## NADH-cytochrome b5 reductase 1 (Cyb5r1), Rattus norvegicus

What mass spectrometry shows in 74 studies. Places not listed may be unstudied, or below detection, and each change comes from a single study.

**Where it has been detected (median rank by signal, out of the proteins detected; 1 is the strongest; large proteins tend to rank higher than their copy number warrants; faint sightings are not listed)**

* atrial cardiomyocytes; #250 of 4400 (1 study)
* Sertoli cells; #310 of 4400 (1 study)
* cochlea; #440 of 2000 (1 study)
* bone marrow mesenchymal stromal cells; #890 of 7300 (1 study)
* spermatocytes; #690 of 4300 (1 study)
* trigeminal ganglion; #760 of 4800 (1 study)
* muscle; #440 of 1400 (1 study)
* glomerulus; #970 of 6200 (1 study)
* gastrocnemius muscle; #250 of 400 (1 study)
* spermatids; #820 of 4200 (1 study)
* left ventricle; #960 of 5400 (1 study)
* cultured neuronal cells; #1100 of 6300 (1 study)
* skeletal muscle; #720 of 2600 (2 studies, 480 to 950)
* neurointermediate lobe of pituitary; #1200 of 7400 (2 studies, 1000 to 1400)
* cerebellar white matter; #1000 of 4900 (1 study)
* lateral septum; #920 of 3800 (1 study)
* biotube graft; #610 of 1600 (1 study)
* kidney tubules; #1200 of 5900 (1 study)
* heart; #1000 of 4300 (8 studies, middle half 690 to 1600)
* spinal cord; #1200 of 5500 (4 studies, 900 to 1500)
* cerebral cortex; #1000 of 3900 (1 study)
* right ventricle; #1200 of 5300 (1 study)
* plantaris muscle; #560 of 1100 (1 study)
* astrocytes; #480 of 780 (1 study)
* prostate; #1200 of 3900 (1 study)
* hippocampus; #1200 of 4200 (10 studies, middle half 1100 to 1400)
* heart left ventricle; #1100 of 3300 (4 studies, 820 to 1900)
* right atrium; #1500 of 5700 (1 study)
* neocortex; #1200 of 3300 (1 study)
* heart ventricle; #960 of 2100 (1 study)
* INS-1E cells; #2100 of 10000 (1 study)
* left atrium; #1600 of 5600 (1 study)
* cerebellum molecular layer; #1500 of 5100 (1 study)
* frontal cortex; #1700 of 5800 (2 studies, 1400 to 2100)
* testis; #1200 of 3000 (4 studies, 1000 to 1800)
* brain; #1200 of 2800 (5 studies, 990 to 1800)
* cardiac fibroblasts; #1300 of 2800 (1 study)
* PC12 cells; #1500 of 3600 (1 study)
* R28 cells; #1700 of 4200 (1 study)
* submandibular gland; #1800 of 4700 (1 study)
* kidney; #1900 of 5100 (5 studies, 1400 to 2400)
* nucleus accumbens; #2100 of 5900 (2 studies, 1900 to 2300)
* medial amygdala; #1800 of 4500 (1 study)
* cardiomyocytes; #1800 of 4000 (3 studies, 1500 to 1800)
* lung; #2100 of 5100 (3 studies, 1800 to 2600)
* cardiomyocyte-neuron co-culture; #1600 of 2500 (1 study)
* INS-1 cells; #2200 of 5000 (1 study)
* NR8383 cells; #2800 of 6000 (1 study)
* RCS cells; #2200 of 3400 (1 study)
* medial prefrontal cortex; #2600 of 4500 (1 study)
* cortical neurons; #2900 of 4700 (1 study)

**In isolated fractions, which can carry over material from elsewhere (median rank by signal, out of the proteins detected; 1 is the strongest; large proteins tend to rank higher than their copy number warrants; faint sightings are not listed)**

* L6 myoblasts, membranes; #640 of 6200 (1 study)
* prefrontal cortex, synaptosomes; #430 of 1800 (1 study)
* hippocampus, synaptosomes; #480 of 2100 (1 study)
* frontal cortex, synaptosomes; #880 of 6700 (1 study)
* hippocampus, synaptoneurosomes; #670 of 3800 (1 study)
* INS-1E cells, membranes; #1200 of 9300 (1 study)
* INS-1E cells, nucleus; #2000 of 9300 (1 study)

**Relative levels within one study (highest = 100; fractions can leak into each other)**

* left ventricle 100, right ventricle 70, right atrium 45, left atrium 40
* skeletal muscle 100, brain 31, testis 24, heart 13, down to spleen 4
* skeletal muscle 100, testis 48, lung 36, kidney 30

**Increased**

* 1 day of differentiation vs undifferentiated myoblasts, in membrane-enriched fraction of rat L6 myoblast cell line differentiated into myotubes: 1.3-fold (n=3)
* 3 days of differentiation vs undifferentiated myoblasts, in membrane-enriched fraction of rat L6 myoblast cell line differentiated into myotubes: 2.2-fold (n=3)
* 7-day myotubes vs undifferentiated myoblasts, in membrane-enriched fraction of rat L6 myoblast cell line differentiated into myotubes: 2.8-fold (n=3)

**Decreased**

* myocardial infarction vs sham operation, 15 days after operation, in heart tissue of rats: 1.6-fold (n=3)

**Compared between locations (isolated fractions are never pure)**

* brain vs liver, in Rattus norvegicus: quantified only in brain (n=3)
* defect callus with scaffold vs contralateral bone, non-diabetic rats, 21 days, in femoral bone tissue of rats: 1.3-fold higher (n=4)
* membrane fraction vs total lysate, in Rattus norvegicus INS-1E cells: 1.6-fold higher (n=3)
* left atrium vs left ventricle, in heart tissue of rats: 2.4-fold lower (n=3)
* liver vs brain, in Rattus norvegicus: 7.2-fold lower (n=8, technical repeats)
* skeletal muscle vs liver, both fresh frozen, in Rattus norvegicus: quantified only in muscle frozen (n=4)
* skeletal muscle vs heart, in Rattus norvegicus: 8.6-fold higher (n=8, technical repeats)
* leg muscle vs kidney, in Rattus norvegicus: 3.6-fold higher (n=4)
* testis vs liver, both fresh frozen, in Rattus norvegicus: quantified only in testis frozen (n=4)
* testis vs kidney, in Rattus norvegicus: 1.6-fold higher (n=4)